**Gallus gallus NP_989905.1 – filamin-A**

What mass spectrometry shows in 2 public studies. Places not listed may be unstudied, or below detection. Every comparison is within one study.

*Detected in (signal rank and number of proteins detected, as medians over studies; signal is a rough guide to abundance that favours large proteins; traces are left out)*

• DF-1 cells — no. 18 of 2800 (1 study)
• DF-1 cells (Gallus gallus with Infectious bursal disease virus) — no. 21 of 2900 (1 study)
• egg tooth — no. 370 of 1400 (1 study)
• upper beak epithelium — no. 660 of 1500 (1 study)